# Rattus norvegicus Mesoderm-specific transcript homolog protein (Mest)

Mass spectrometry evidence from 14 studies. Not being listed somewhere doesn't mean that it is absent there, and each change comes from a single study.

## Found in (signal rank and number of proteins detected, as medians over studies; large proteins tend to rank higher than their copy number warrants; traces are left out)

* ovary: #360 of 2400 (1 study)
* RCS cells: #990 of 3400 (1 study)
* PC12 cells: #1400 of 3600 (1 study)
* spinal cord: #2600 of 6200 (3 studies, 2400 to 4300)
* atrial cardiomyocytes: #2500 of 4400 (1 study)
* cortical neurons: #2600 of 4700 (1 study)
* cultured neuronal cells: #3100 of 6300 (1 study)
* brain: #3000 of 5700 (2 studies, 1500 to 4500)
* INS-1E cells: #5000 of 10000 (1 study)

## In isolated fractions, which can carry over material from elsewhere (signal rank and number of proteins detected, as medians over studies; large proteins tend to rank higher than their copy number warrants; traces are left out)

* INS-1E cells, membranes: #2500 of 9300 (1 study)

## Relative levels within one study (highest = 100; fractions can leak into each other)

* fractions of INS-1E cells: membranes 100, nucleus 52, whole 34

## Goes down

* angiotumoroid (tumor cells plus microvascular fragments) vs tumor cell spheroid, in angiotumoroids of primary rat breast tumor cells co-cultured with adipose-derived microvascular fragments in low-attachment culture vs spheroids of primary rat breast tumor cells grown in low-attachment culture: 2.6x (n=4)
* 3 days of differentiation vs undifferentiated myoblasts, in membrane-enriched fraction of rat L6 myoblast cell line differentiated into myotubes: 1.5x (n=3)
* 7-day myotubes vs undifferentiated myoblasts, in membrane-enriched fraction of rat L6 myoblast cell line differentiated into myotubes: 1.4x (n=3)

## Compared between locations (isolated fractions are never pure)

* membrane fraction vs total lysate, in Rattus norvegicus INS-1E cells: 2.4x higher (n=3)